**Homo sapiens CSRNP1 Cysteine/serine-rich nuclear protein 1 [Q96S65]**

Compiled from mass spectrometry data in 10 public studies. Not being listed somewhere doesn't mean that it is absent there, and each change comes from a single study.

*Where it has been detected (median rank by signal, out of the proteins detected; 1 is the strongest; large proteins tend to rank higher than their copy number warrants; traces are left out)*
- MDA-MB-231 cells  rank 4400 of 6400 (1 study)

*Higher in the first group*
- human A375 melanoma cells; riboflavin-deficient vs 1 µM riboflavin medium, 96 h: 2.5x (n=5)
- human HEK293T cells; MG132 vs DMSO in cysteine-free medium: quantified only in MG132 cys-free (n=4)
- human HepG2 hepatoma cells; acetaminophen plus interleukin-6 vs interleukin-6 alone: quantified only in IL-6 + APAP (n=3)
- human HepG2 hepatoma cells; acetaminophen vs DMSO vehicle: quantified only in APAP (n=3)
- human HT-1080 fibrosarcoma cells; elesclomol with CuCl2 vs vehicle (DMSO): 13x (n=3)
- human Huh7 hepatoma cells; 10 mM FAC with copper vs untreated: 2.1x (n=4)
- human IMR90 lung fibroblasts; 8 uM Bortezomib (4 h) vs untreated, senescent cells: 12x (n=4)
- human PaTu-8988T pancreatic cancer cells; 5 uM brequinar (24 h) vs DMSO: 1.5x (n=3)

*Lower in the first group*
- human ReNcell neural stem cells differentiated into neurons; day 18 vs day 0 of neuronal induction, 3D culture: 1.5x (n=2)

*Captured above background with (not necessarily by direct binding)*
- Ni-NTA pull-downs of RNF4-TULIP2 constructs from human U2OS cells; RNF4-TULIP2 pull-down vs RNF4-TULIP2-ΔGG pull-down: quantified only in RNF4-TULIP2 (n=2)